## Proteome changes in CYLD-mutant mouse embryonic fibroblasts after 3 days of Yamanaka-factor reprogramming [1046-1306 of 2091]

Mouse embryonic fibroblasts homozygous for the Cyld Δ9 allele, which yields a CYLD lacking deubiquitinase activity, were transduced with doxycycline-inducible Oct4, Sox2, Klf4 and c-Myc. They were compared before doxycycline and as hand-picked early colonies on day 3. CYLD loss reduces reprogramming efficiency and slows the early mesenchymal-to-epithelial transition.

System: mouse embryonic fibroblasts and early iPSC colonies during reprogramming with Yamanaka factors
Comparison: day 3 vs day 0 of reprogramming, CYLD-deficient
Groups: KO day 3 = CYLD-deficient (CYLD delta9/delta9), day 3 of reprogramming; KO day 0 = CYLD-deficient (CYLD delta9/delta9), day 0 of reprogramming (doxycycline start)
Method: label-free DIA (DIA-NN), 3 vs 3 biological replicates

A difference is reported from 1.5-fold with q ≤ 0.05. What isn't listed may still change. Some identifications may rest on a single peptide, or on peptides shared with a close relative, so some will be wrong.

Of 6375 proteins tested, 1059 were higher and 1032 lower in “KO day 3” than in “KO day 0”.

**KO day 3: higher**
Slc25a40 (Mitochondrial glutathione transporter SLC25A40) [Q8BGP6]  1.8x, 3/3 agree, q=0.05
Usp4 (Ubiquitin carboxyl-terminal hydrolase 4) [P35123]  1.8x, 3/3 agree, q=0.0002
Mrpl10 (Large ribosomal subunit protein uL10m) [Q3TBW2]  1.8x, 3/3 agree, q=0.0001
Hspa14 (Heat shock 70 kDa protein 14) [Q99M31]  1.8x, 3/3 agree, q=0.0001
Acad9 (Complex I assembly factor ACAD9, mitochondrial) [Q8JZN5]  1.8x, 3/3 agree, q=0.0002
Scyl2 (SCY1-like protein 2) [Q8CFE4]  1.8x, 3/3 agree, q=0.0009
Vps53 (Vacuolar protein sorting-associated protein 53 homolog) [Q8CCB4]  1.8x, 3/3 agree, q=0.001
Psmc4/Psmc1/Psmc5 (26S proteasome regulatory subunit 6B) [P54775]  1.8x, 3/3 agree, q=0.0005
Dna2/Upf1 (DNA replication ATP-dependent helicase/nuclease DNA2) [Q6ZQJ5]  1.8x, 3/3 agree, q=0.002
Syne2 (Nesprin-2) [Q6ZWQ0]  1.8x, 3/3 agree, q=0.0002
Nolc1 (Nucleolar and coiled-body phosphoprotein 1) [E9Q5C9]  1.8x, 3/3 agree, q=0.0002
Ahsa1 (Activator of 90 kDa heat shock protein ATPase homolog 1) [Q8BK64]  1.8x, 3/3 agree, q=0.0008
Fsaf1 (40S small subunit processome assembly factor 1) [Q8CIL4]  1.8x, 3/3 agree, q=0.0003
H1-1 (Histone H1.1) [P43275]  1.8x, 3/3 agree, q=0.004
Fdxr (NADPH:adrenodoxin oxidoreductase, mitochondrial) [Q61578]  1.8x, 3/3 agree, q=0.0003
Gspt1 (Eukaryotic peptide chain release factor GTP-binding subunit ERF3A) [Q8R050]  1.8x, 3/3 agree, q=0.0008
Abcb10 (ATP-binding cassette sub-family B member 10, mitochondrial) [Q9JI39]  1.8x, 3/3 agree, q=0.0005
Zpr1 (Zinc finger protein ZPR1) [Q62384]  1.8x, 3/3 agree, q=0.005
Msto1 (Protein misato homolog 1) [Q2YDW2]  1.8x, 3/3 agree, q=0.008
Drg1/Drg2 (Developmentally-regulated GTP-binding protein 1) [P32233]  1.8x, 3/3 agree, q=0.0003
Lzic (Protein LZIC) [Q8K3C3]  1.8x, 3/3 agree, q=0.01
Bop1 (Ribosome biogenesis protein BOP1) [P97452]  1.8x, 3/3 agree, q=0.0002
Yars2 (Tyrosine--tRNA ligase, mitochondrial) [Q8BYL4]  1.8x, 3/3 agree, q=0.0002
Rnf25 (E3 ubiquitin-protein ligase RNF25) [Q9QZR0]  1.8x, 3/3 agree, q=0.001
Mars1 (Methionine--tRNA ligase, cytoplasmic) [Q68FL6]  1.8x, 3/3 agree, q=8e-05
Ccnh (Cyclin-H) [Q61458]  1.8x, 3/3 agree, q=0.0003
Shmt2 (Serine hydroxymethyltransferase, mitochondrial) [Q9CZN7]  1.8x, 3/3 agree, q=0.0003
Polr1c (DNA-directed RNA polymerases I and III subunit RPAC1) [P52432]  1.8x, 3/3 agree, q=0.0003
Gtpbp4 (GTP-binding protein 4) [Q99ME9]  1.8x, 3/3 agree, q=0.0001
Rrp7a (Ribosomal RNA-processing protein 7 homolog A) [Q9D1C9]  1.8x, 3/3 agree, q=0.0002
Noc3l (Nucleolar complex protein 3 homolog) [Q8VI84]  1.8x, 3/3 agree, q=0.0001
Nol6 (Nucleolar protein 6) [Q8R5K4]  1.8x, 3/3 agree, q=7e-05
Hspg2 (Basement membrane-specific heparan sulfate proteoglycan core protein) [Q05793]  1.8x, 3/3 agree, q=0.006
Gatm (Glycine amidinotransferase, mitochondrial) [Q9D964]  1.8x, 3/3 agree, q=0.0009
Kif13a (Kinesin-like protein KIF13A) [Q9EQW7]  1.8x, 3/3 agree, q=0.02
Fastkd5 (FAST kinase domain-containing protein 5, mitochondrial) [Q7TMV3]  1.8x, 3/3 agree, q=0.001
Dnaja2 (DnaJ homolog subfamily A member 2) [Q9QYJ0]  1.8x, 3/3 agree, q=0.0002
Uba1 (Ubiquitin-like modifier-activating enzyme 1) [Q02053]  1.8x, 3/3 agree, q=0.0001
Atpaf2 (ATP synthase mitochondrial F1 complex assembly factor 2) [Q91YY4]  1.8x, 3/3 agree, q=0.01
Ttc4 (Tetratricopeptide repeat protein 4) [Q8R3H9]  1.8x, 3/3 agree, q=0.001
Psmd10 (26S proteasome non-ATPase regulatory subunit 10) [Q9Z2X2]  1.8x, 3/3 agree, q=0.002
Uba6 (Ubiquitin-like modifier-activating enzyme 6) [Q8C7R4]  1.8x, 3/3 agree, q=0.0001
Utp11 (Probable U3 small nucleolar RNA-associated protein 11) [Q9CZJ1]  1.8x, 3/3 agree, q=0.0002
Tbcd (Tubulin-specific chaperone D) [Q8BYA0]  1.8x, 3/3 agree, q=0.0003
Utp18 (U3 small nucleolar RNA-associated protein 18 homolog) [Q5SSI6]  1.8x, 3/3 agree, q=7e-05
Cct6a/Cct6b (T-complex protein 1 subunit zeta) [P80317]  1.8x, 3/3 agree, q=0.0005
Dcaf13 (DDB1- and CUL4-associated factor 13) [Q6PAC3]  1.8x, 3/3 agree, q=0.0001
Mthfd1 (C-1-tetrahydrofolate synthase, cytoplasmic) [Q922D8]  1.8x, 3/3 agree, q=0.0001
Rad23a/Rad23b (UV excision repair protein RAD23 homolog A) [P54726]  1.8x, 3/3 agree, q=0.0009
Rbpms (RNA-binding protein with multiple splicing) [Q9WVB0]  1.8x, 3/3 agree, q=0.007
Clpp (ATP-dependent Clp protease proteolytic subunit, mitochondrial) [O88696]  1.8x, 3/3 agree, q=0.001
Gadd45gip1 (Large ribosomal subunit protein mL64) [Q9CR59]  1.8x, 3/3 agree, q=0.001
Fbn1/Fbn2 (Fibrillin-1) [Q61554]  1.8x, 3/3 agree, q=0.005
Smad4 (Mothers against decapentaplegic homolog 4) [P97471]  1.8x, 3/3 agree, q=0.0008
Wdr12 (Ribosome biogenesis protein WDR12) [Q9JJA4]  1.8x, 3/3 agree, q=0.0002
Ass1 (Argininosuccinate synthase) [P16460]  1.8x, 3/3 agree, q=0.0005
Ecsit (Evolutionarily conserved signaling intermediate in Toll pathway, mitochondrial) [Q9QZH6]  1.8x, 3/3 agree, q=0.0002
Lrp8 (Low-density lipoprotein receptor-related protein 8) [Q924X6]  1.8x, 3/3 agree, q=0.009
Gnl3 (Guanine nucleotide-binding protein-like 3) [Q8CI11]  1.8x, 3/3 agree, q=0.0001
Naa50 (N-alpha-acetyltransferase 50) [Q6PGB6]  1.8x, 3/3 agree, q=0.0007
Abt1 (Activator of basal transcription 1) [Q9QYL7]  1.8x, 3/3 agree, q=0.003
Cwf19l2 (CWF19-like protein 2) [Q8BG79]  1.8x, 3/3 agree, q=0.004
Lars1 (Leucine--tRNA ligase, cytoplasmic) [Q8BMJ2]  1.8x, 3/3 agree, q=0.0001
Bms1 (BMS1 homolog, ribosome assembly protein (Yeast)) [Q6PGF5]  1.8x, 3/3 agree, q=9e-05
Bpnt1 (3'(2'),5'-bisphosphate nucleotidase 1) [Q9Z0S1]  1.8x, 3/3 agree, q=0.0003
Rbm19 (Probable RNA-binding protein 19) [Q8R3C6]  1.8x, 3/3 agree, q=0.0003
Utp14a (U3 small nucleolar RNA-associated protein 14 homolog A) [Q640M1]  1.8x, 3/3 agree, q=0.0001
Hddc2 (5'-deoxynucleotidase HDDC2) [Q3SXD3]  1.8x, 3/3 agree, q=0.007
Osgep (tRNA N6-adenosine threonylcarbamoyltransferase) [Q8BWU5]  1.8x, 3/3 agree, q=0.002
Hmgcs1 (Hydroxymethylglutaryl-CoA synthase, cytoplasmic) [Q8JZK9]  1.8x, 3/3 agree, q=0.0005
Eif2b4 (Translation initiation factor eIF2B subunit delta) [Q61749]  1.8x, 3/3 agree, q=0.0006
Kdm3a (Lysine-specific demethylase 3A) [Q6PCM1]  1.8x, 3/3 agree, q=0.007
Nop14 (Nucleolar protein 14) [Q8R3N1]  1.8x, 3/3 agree, q=0.0001
Xrcc6 (X-ray repair cross-complementing protein 6) [P23475]  1.8x, 3/3 agree, q=0.004
Xpot (Exportin-T) [Q9CRT8]  1.8x, 3/3 agree, q=0.01
Txndc17 (Thioredoxin domain-containing protein 17) [Q9CQM5]  1.8x, 3/3 agree, q=0.0005
Nudt4 (Diphosphoinositol polyphosphate phosphohydrolase 2) [Q8R2U6]  1.8x, 3/3 agree, q=0.007
Abhd4 ((Lyso)-N-acylphosphatidylethanolamine lipase) [Q8VD66]  1.8x, 3/3 agree, q=0.002
Baz1a (Bromodomain adjacent to zinc finger domain protein 1A) [O88379]  1.8x, 3/3 agree, q=0.0003
Sox18 (Transcription factor SOX-18) [P43680]  1.8x, 3/3 agree, q=0.003
Glrx3 (Glutaredoxin-3) [Q9CQM9]  1.8x, 3/3 agree, q=0.001
Pgm3 (Phosphoacetylglucosamine mutase) [Q9CYR6]  1.8x, 3/3 agree, q=0.0003
Gm55359 (Complex1_LYR_dom domain-containing protein) [A0A2I3BQS8]  1.8x, 3/3 agree, q=0.001
Ptma (Prothymosin alpha) [P26350]  1.8x, 3/3 agree, q=0.0006
Garre1 (Granule-associated Rac and RHOG effector 1) [Q8C5X1]  1.8x, 3/3 agree, q=0.01
Prdx2 (Peroxiredoxin-2) [Q61171]  1.8x, 3/3 agree, q=0.0004
Nif3l1 (NIF3-like protein 1) [Q9EQ80]  1.8x, 3/3 agree, q=0.0001
Mrpl20 (Large ribosomal subunit protein bL20m) [Q9CQL4]  1.8x, 3/3 agree, q=0.0007
Parp1 (Poly [ADP-ribose] polymerase 1) [P11103]  1.8x, 3/3 agree, q=0.0005
Ddx51 (ATP-dependent RNA helicase DDX51) [Q6P9R1]  1.8x, 3/3 agree, q=0.0007
Timmdc1 (Complex I assembly factor TIMMDC1, mitochondrial) [Q8BUY5]  1.8x, 3/3 agree, q=0.003
Eftud2/Eef2 (116 kDa U5 small nuclear ribonucleoprotein component) [O08810]  1.8x, 3/3 agree, q=0.001
Wdr43 (WD repeat-containing protein 43) [Q6ZQL4]  1.8x, 3/3 agree, q=0.0002
Slc25a25 (Mitochondrial adenyl nucleotide antiporter SLC25A25) [A2ASZ8]  1.8x, 3/3 agree, q=0.004
Ube2o ((E3-independent) E2 ubiquitin-conjugating enzyme UBE2O) [Q6ZPJ3]  1.8x, 3/3 agree, q=0.001
Nop16 (Nucleolar protein 16) [Q9CPT5]  1.8x, 3/3 agree, q=0.0003
Pdcd2 (Programmed cell death protein 2) [P46718]  1.8x, 3/3 agree, q=0.007
Mapkapk2/Mapkapk3 (MAP kinase-activated protein kinase 2) [P49138]  1.8x, 3/3 agree, q=0.004
Tspo (Translocator protein) [P50637]  1.8x, 3/3 agree, q=0.04
Nr1d2 (Nuclear receptor subfamily 1 group D member 2) [Q60674]  1.7x, 3/3 agree, q=0.04
Fam210a (Protein FAM210A) [Q8BGY7]  1.7x, 3/3 agree, q=0.0002
Gemin7 (Gem-associated protein 7) [Q9CWY4]  1.7x, 3/3 agree, q=0.001
Wdr3 (WD repeat-containing protein 3) [Q8BHB4]  1.7x, 3/3 agree, q=0.0001
Sod2 (Superoxide dismutase [Mn], mitochondrial) [P09671]  1.7x, 3/3 agree, q=0.0006
Usp32 (Ubiquitin carboxyl-terminal hydrolase 32) [F8VPZ3]  1.7x, 3/3 agree, q=0.04
Q80WR5 (UPF0688 protein C1orf174 homolog)  1.7x, 3/3 agree, q=0.03
Cars2 (Probable cysteine--tRNA ligase, mitochondrial) [Q8BYM8]  1.7x, 3/3 agree, q=0.0008
Cdk2 (Cyclin-dependent kinase 2) [P97377]  1.7x, 3/3 agree, q=0.02
Ube2d3/Ube2d2 (Ubiquitin-conjugating enzyme E2 D3) [P61079]  1.7x, 3/3 agree, q=0.002
Anp32e (Acidic leucine-rich nuclear phosphoprotein 32 family member E) [P97822]  1.7x, 3/3 agree, q=0.008
Cacybp (Calcyclin-binding protein) [Q9CXW3]  1.7x, 3/3 agree, q=0.0008
Zfp808 (Zinc finger protein 808) [B8JJZ4]  1.7x, 3/3 agree, q=0.05
Mrps30 (Large ribosomal subunit protein mL65) [Q9D0G0]  1.7x, 3/3 agree, q=0.0003
Brsk1 (Serine/threonine-protein kinase BRSK1) [Q5RJI5]  1.7x, 2/2 agree, q=0.01
Fbn2 (Fibrillin-2) [Q61555]  1.7x, 3/3 agree, q=0.002
Gys1 (Glycogen [starch] synthase, muscle) [Q9Z1E4]  1.7x, 3/3 agree, q=0.008
Mcur1 (Mitochondrial calcium uniporter regulator 1) [Q9CXD6]  1.7x, 3/3 agree, q=0.003
Prickle2 (Prickle-like protein 2) [Q80Y24]  1.7x, 3/3 agree, q=0.02
Ipo8 (Importin-8) [Q7TMY7]  1.7x, 3/3 agree, q=0.01
Aldh18a1 (Delta-1-pyrroline-5-carboxylate synthase) [Q9Z110]  1.7x, 3/3 agree, q=0.002
Pten (Phosphatidylinositol 3,4,5-trisphosphate 3-phosphatase and dual-specificity protein phosphatase PTEN) [O08586]  1.7x, 3/3 agree, q=0.02
Kctd5 (BTB/POZ domain-containing protein KCTD5) [Q8VC57]  1.7x, 3/3 agree, q=0.008
Nfs1 (Cysteine desulfurase) [Q9Z1J3]  1.7x, 3/3 agree, q=0.0005
Ppif (Peptidyl-prolyl cis-trans isomerase F, mitochondrial) [Q99KR7]  1.7x, 3/3 agree, q=0.001
Rb1 (Retinoblastoma-associated protein) [P13405]  1.7x, 3/3 agree, q=0.003
Hsph1 (Heat shock protein 105 kDa) [Q61699]  1.7x, 3/3 agree, q=0.001
Ddx55 (ATP-dependent RNA helicase DDX55) [Q6ZPL9]  1.7x, 3/3 agree, q=0.0002
Dimt1 (Dimethyladenosine transferase) [Q9D0D4]  1.7x, 3/3 agree, q=0.002
Fubp1 (Far upstream element-binding protein 1) [Q91WJ8]  1.7x, 3/3 agree, q=0.04
Dnajc15 (DnaJ homolog subfamily C member 15) [Q78YY6]  1.7x, 3/3 agree, q=0.005

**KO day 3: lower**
Txndc5 (Thioredoxin domain-containing protein 5) [Q91W90]  1.9x, 3/3 agree, q=9e-05
Trim24 (Transcription intermediary factor 1-alpha) [Q64127]  1.9x, 3/3 agree, q=0.0004
Fads1 (Acyl-CoA (8-3)-desaturase) [Q920L1]  1.9x, 3/3 agree, q=0.004
Cav2 (Caveolin-2) [Q9WVC3]  1.9x, 3/3 agree, q=0.001
Nfat5 (Nuclear factor of activated T-cells 5) [Q9WV30]  1.9x, 3/3 agree, q=0.001
Aig1 (Androgen-induced gene 1 protein) [Q9D8B1]  1.9x, 3/3 agree, q=0.008
Coa5 (Cytochrome c oxidase assembly factor 5) [Q99M07]  1.9x, 3/3 agree, q=0.005
Ptgs1 (Prostaglandin G/H synthase 1) [P22437]  1.9x, 3/3 agree, q=0.002
Grem1/Grem2 (Gremlin-1) [O70326]  1.9x, 3/3 agree, q=0.009
Sptbn1 (Spectrin beta chain, non-erythrocytic 1) [Q62261]  1.9x, 3/3 agree, q=5e-05
Fosl2 (Fos-related antigen 2) [P47930]  1.9x, 3/3 agree, q=0.004
Rap2b (Ras-related protein Rap-2b) [P61226]  1.9x, 3/3 agree, q=0.004
Golga5 (Golgin subfamily A member 5) [Q9QYE6]  1.9x, 3/3 agree, q=0.0002
Znf219 (Zinc finger protein 219) [Q6IQX8]  1.9x, 3/3 agree, q=0.0006
Per3 (Period circadian protein homolog 3) [O70361]  1.9x, 2/2 agree, q=0.0002
Ndufb7 (NADH dehydrogenase [ubiquinone] 1 beta subcomplex subunit 7) [Q9CR61]  1.9x, 3/3 agree, q=0.0002
Fas (Tumor necrosis factor receptor superfamily member 6) [P25446]  1.9x, 3/3 agree, q=0.006
Anxa4 (Annexin A4) [P97429]  1.9x, 3/3 agree, q=0.0002
Cd55 (Complement decay-accelerating factor, GPI-anchored) [Q61475]  1.9x, 3/3 agree, q=0.0009
Itgb3 (Integrin beta-3) [O54890]  1.9x, 3/3 agree, q=0.01
Cnn3 (Calponin-3) [Q9DAW9]  1.9x, 3/3 agree, q=7e-05
Ppfibp1 (Liprin-beta-1) [Q8C8U0]  1.9x, 3/3 agree, q=5e-05
Prr14 (Proline-rich protein 14) [Q7TPN9]  1.9x, 3/3 agree, q=0.004
S100a4 (Protein S100-A4) [P07091]  1.9x, 3/3 agree, q=0.002
Slc44a2 (Choline transporter-like protein 2) [Q8BY89]  1.9x, 3/3 agree, q=0.001
Slc44a1 (Choline transporter-like protein 1) [Q6X893]  1.9x, 3/3 agree, q=0.001
Cnpy2 (Protein canopy homolog 2) [Q9QXT0]  1.9x, 3/3 agree, q=0.0001
Lss (Lanosterol synthase) [Q8BLN5]  1.9x, 3/3 agree, q=0.0003
Dnajc3 (DnaJ homolog subfamily C member 3) [Q91YW3]  1.9x, 3/3 agree, q=0.0003
Gpatch8 (G patch domain-containing protein 8) [A2A6A1]  1.9x, 3/3 agree, q=0.008
Stx12 (Syntaxin-12) [Q9ER00]  1.9x, 3/3 agree, q=0.0002
Cpsf7 (Cleavage and polyadenylation specificity factor subunit 7) [Q8BTV2]  1.9x, 3/3 agree, q=0.0001
Tmem50a (Transmembrane protein 50A) [Q9CXL1]  1.9x, 3/3 agree, q=0.002
Cnpy4 (Protein canopy homolog 4) [Q8BQ47]  1.9x, 3/3 agree, q=0.0001
Cbx8 (Chromobox protein homolog 8) [Q9QXV1]  1.9x, 3/3 agree, q=0.001
Sting1 (Stimulator of interferon genes protein) [Q3TBT3]  1.9x, 3/3 agree, q=0.0005
Tmx4 (Thioredoxin-related transmembrane protein 4) [Q8C0L0]  1.9x, 3/3 agree, q=0.003
Pptc7 (Protein phosphatase PTC7 homolog) [Q6NVE9]  1.9x, 3/3 agree, q=0.001
Ctdsp1 (Carboxy-terminal domain RNA polymerase II polypeptide A small phosphatase 1) [P58466]  1.9x, 3/3 agree, q=0.0003
Cdk5rap3 (CDK5 regulatory subunit-associated protein 3) [Q99LM2]  1.9x, 3/3 agree, q=0.0003
Fkbp7 (Peptidyl-prolyl cis-trans isomerase FKBP7) [O54998]  1.9x, 3/3 agree, q=0.002
Gcc2 (GRIP and coiled-coil domain-containing protein 2) [Q8CHG3]  1.9x, 3/3 agree, q=0.0002
Por (NADPH--cytochrome P450 reductase) [P37040]  1.9x, 3/3 agree, q=0.0002
Creld2 (Protein disulfide isomerase Creld2) [Q9CYA0]  1.9x, 3/3 agree, q=0.0001
Golim4 (Golgi integral membrane protein 4) [Q8BXA1]  1.9x, 3/3 agree, q=0.0002
Gosr1 (Golgi SNAP receptor complex member 1) [O88630]  1.9x, 3/3 agree, q=8e-05
Abat (4-aminobutyrate aminotransferase, mitochondrial) [P61922]  1.9x, 3/3 agree, q=0.003
Glrx2 (Glutaredoxin-2, mitochondrial) [Q923X4]  1.9x, 3/3 agree, q=0.0006
Ptprm (Receptor-type tyrosine-protein phosphatase mu) [P28828]  1.9x, 3/3 agree, q=0.0005
Tmcc3 (Transmembrane and coiled-coil domain protein 3) [Q8R310]  1.9x, 3/3 agree, q=0.0007
Kdm5b (Lysine-specific demethylase 5B) [Q80Y84]  1.9x, 3/3 agree, q=0.02
Kank1 (KN motif and ankyrin repeat domains 1) [E9Q238]  1.9x, 3/3 agree, q=0.05
Zbtb1 (Zinc finger and BTB domain-containing protein 1) [Q91VL9]  1.9x, 3/3 agree, q=0.02
Phc2 (Polyhomeotic-like protein 2) [Q9QWH1]  1.9x, 3/3 agree, q=0.03
Syne1 (Nesprin-1) [Q6ZWR6]  1.9x, 3/3 agree, q=0.001
Ttc38 (Tetratricopeptide repeat protein 38) [A3KMP2]  1.9x, 3/3 agree, q=0.002
Tmem120a (Transmembrane protein 120A) [Q8C1E7]  1.9x, 3/3 agree, q=0.0002
Rhob (Rho-related GTP-binding protein RhoB) [P62746]  1.8x, 3/3 agree, q=0.003
Angptl2 (Angiopoietin-related protein 2) [Q9R045]  1.8x, 3/3 agree, q=0.003
Rplp2 (Large ribosomal subunit protein P2) [P99027]  1.8x, 3/3 agree, q=0.001
B3glct (Beta-1,3-glucosyltransferase) [Q8BHT6]  1.8x, 3/3 agree, q=0.001
Cavin1 (Caveolae-associated protein 1) [O54724]  1.8x, 3/3 agree, q=0.0002
Ndufa12 (NADH dehydrogenase [ubiquinone] 1 alpha subcomplex subunit 12) [Q7TMF3]  1.8x, 3/3 agree, q=0.0003
Jmjd1c (Probable JmjC domain-containing histone demethylation protein 2C) [Q69ZK6]  1.8x, 3/3 agree, q=0.003
Herpud1 (Homocysteine-responsive endoplasmic reticulum-resident ubiquitin-like domain member 1 protein) [Q9JJK5]  1.8x, 3/3 agree, q=0.004
Ppp3cb (Serine/threonine-protein phosphatase 2B catalytic subunit beta isoform) [P48453]  1.8x, 3/3 agree, q=0.003
Cemip2 (Cell surface hyaluronidase) [Q5FWI3]  1.8x, 3/3 agree, q=0.0004
B4galt1 (Beta-1,4-galactosyltransferase 1) [P15535]  1.8x, 3/3 agree, q=0.001
Krcc1 (Lysine-rich coiled-coil protein 1) [Q99JT5]  1.8x, 2/2 agree, q=0.02
Plekhh2 (Pleckstrin homology domain-containing family H member 2) [Q8C115]  1.8x, 3/3 agree, q=0.003
Jun/Junb/Jund (Transcription factor Jun) [P05627]  1.8x, 3/3 agree, q=0.0002
Rab11fip1 (Rab11 family-interacting protein 1) [Q9D620]  1.8x, 3/3 agree, q=0.0009
Arhgdib (Rho GDP-dissociation inhibitor 2) [Q61599]  1.8x, 3/3 agree, q=0.0002
Actn4/Actn1 (Alpha-actinin-4) [P57780]  1.8x, 3/3 agree, q=0.0004
Acaa1a (3-ketoacyl-CoA thiolase A, peroxisomal) [Q921H8]  1.8x, 3/3 agree, q=0.0005
Gnai2 (Guanine nucleotide-binding protein G(i) subunit alpha-2) [P08752]  1.8x, 3/3 agree, q=0.0006
Inpp5b (Type II inositol 1,4,5-trisphosphate 5-phosphatase) [Q8K337]  1.8x, 3/3 agree, q=0.04
Rpl39 (Large ribosomal subunit protein eL39) [P62892]  1.8x, 3/3 agree, q=0.0002
Hmgn1 (Non-histone chromosomal protein HMG-14) [P18608]  1.8x, 3/3 agree, q=0.01
Limd2 (LIM domain-containing protein 2) [Q8BGB5]  1.8x, 3/3 agree, q=0.0002
Trip11 (Thyroid hormone receptor interactor 11) [E9Q512]  1.8x, 3/3 agree, q=0.0008
Tchh (Trichohyalin) [A0A0B4J1F9]  1.8x, 2/2 agree, q=0.02
Sun2 (SUN domain-containing protein 2) [Q8BJS4]  1.8x, 3/3 agree, q=0.0003
Nudt21 (Cleavage and polyadenylation specificity factor subunit 5) [Q9CQF3]  1.8x, 3/3 agree, q=9e-05
Rab5b/Rab5a (Ras-related protein Rab-5B) [P61021]  1.8x, 3/3 agree, q=0.0008
Lamtor3 (Ragulator complex protein LAMTOR3) [O88653]  1.8x, 3/3 agree, q=0.0005
Mospd1 (Motile sperm domain-containing protein 1) [Q8VEL0]  1.8x, 3/3 agree, q=0.002
Fut11 (GDP-fucose protein O-fucosyltransferase 4) [Q8BHC9]  1.8x, 3/3 agree, q=0.003
Reep5 (Receptor expression-enhancing protein 5) [Q60870]  1.8x, 3/3 agree, q=0.0005
Diaph3 (Protein diaphanous homolog 3) [Q9Z207]  1.8x, 3/3 agree, q=0.009
Cpsf6 (Cleavage and polyadenylation specificity factor subunit 6) [Q6NVF9]  1.8x, 3/3 agree, q=0.0001
Ppp1r3b (Protein phosphatase 1 regulatory subunit 3B) [Q8C767]  1.8x, 3/3 agree, q=0.04
Pacsin3 (Protein kinase C and casein kinase II substrate protein 3) [Q99JB8]  1.8x, 3/3 agree, q=0.0004
Itpripl2 (Inositol 1,4,5-trisphosphate receptor-interacting protein-like 2) [Q3UV16]  1.8x, 3/3 agree, q=0.008
Slc9a1 (Sodium/hydrogen exchanger 1) [Q61165]  1.8x, 3/3 agree, q=0.0005
Tmtc3 (Protein O-mannosyl-transferase TMTC3) [Q8BRH0]  1.8x, 3/3 agree, q=0.0003
Gulp1 (PTB domain-containing engulfment adapter protein 1) [Q8K2A1]  1.8x, 3/3 agree, q=0.002
Fam3c (Protein FAM3C) [Q91VU0]  1.8x, 3/3 agree, q=0.001
Fip1l1 (Pre-mRNA 3'-end-processing factor FIP1) [Q9D824]  1.8x, 3/3 agree, q=0.0002
Fads2 (Acyl-CoA 6-desaturase) [Q9Z0R9]  1.8x, 3/3 agree, q=0.0003
Rab1b (Ras-related protein Rab-1B) [Q9D1G1]  1.8x, 3/3 agree, q=0.0002
Ubtd2 (Ubiquitin domain-containing protein 2) [Q6PGH0]  1.8x, 3/3 agree, q=0.04
Lpcat3 (Lysophospholipid acyltransferase 5) [Q91V01]  1.8x, 3/3 agree, q=0.009
Rab2a (Ras-related protein Rab-2A) [P53994]  1.8x, 3/3 agree, q=0.0002
Ybx1 (Y-box-binding protein 1) [P62960]  1.8x, 3/3 agree, q=0.01
Cyba (Cytochrome b-245 light chain) [Q61462]  1.8x, 3/3 agree, q=0.001
Ccdc88c (Protein Daple) [Q6VGS5]  1.8x, 3/3 agree, q=0.04
Endod1 (Endonuclease domain-containing 1 protein) [Q8C522]  1.8x, 3/3 agree, q=0.005
Mff (Mitochondrial fission factor) [Q6PCP5]  1.8x, 3/3 agree, q=0.0001
Clip1 (CAP-Gly domain-containing linker protein 1) [Q922J3]  1.8x, 3/3 agree, q=0.0004
Fam111a (Serine protease FAM111A) [Q9D2L9]  1.8x, 3/3 agree, q=0.005
Gpc4 (Glypican-4) [P51655]  1.8x, 3/3 agree, q=0.02
Q9CR55 (UPF0547 protein C16orf87 homolog)  1.8x, 3/3 agree, q=0.009
Itga5 (Integrin alpha-5) [P11688]  1.8x, 3/3 agree, q=0.02
Pkd2 (Polycystin-2) [O35245]  1.8x, 3/3 agree, q=0.0004
Mettl9 (Protein-L-histidine N-pros-methyltransferase) [Q9EPL4]  1.8x, 3/3 agree, q=0.02
Snrnp27 (U4/U6.U5 small nuclear ribonucleoprotein 27 kDa protein) [Q8K194]  1.8x, 3/3 agree, q=0.009
Tm2d2 (TM2 domain-containing protein 2) [Q8R0I4]  1.8x, 3/3 agree, q=0.007
Tdrkh (Tudor and KH domain-containing protein) [Q80VL1]  1.8x, 2/2 agree, q=0.02
Cpne2 (Copine-2) [P59108]  1.8x, 3/3 agree, q=0.001
Shroom2 (Protein Shroom2) [A2ALU4]  1.8x, 3/3 agree, q=0.002
Slc25a24 (Mitochondrial adenyl nucleotide antiporter SLC25A24) [Q8BMD8]  1.8x, 3/3 agree, q=0.0004
Pml (Protein PML) [Q60953]  1.8x, 3/3 agree, q=0.0001
Tpm3-rs7 (Tropomyosin 3, related sequence 7) [D3Z2H9]  1.8x, 3/3 agree, q=0.0007
Znf462 (Zinc finger protein 462) [B1AWL2]  1.8x, 3/3 agree, q=0.0005
Znf687 (Zinc finger protein 687) [Q9D2D7]  1.8x, 3/3 agree, q=0.005
Stx5 (Syntaxin-5) [Q8K1E0]  1.8x, 3/3 agree, q=0.003
Nsd3 (Histone-lysine N-methyltransferase NSD3) [Q6P2L6]  1.8x, 3/3 agree, q=0.001
Fnbp4 (Formin-binding protein 4) [Q6ZQ03]  1.8x, 3/3 agree, q=0.0004
Esyt2 (Extended synaptotagmin-2) [Q3TZZ7]  1.8x, 3/3 agree, q=0.0005
Colec12 (Collectin-12) [Q8K4Q8]  1.8x, 3/3 agree, q=0.001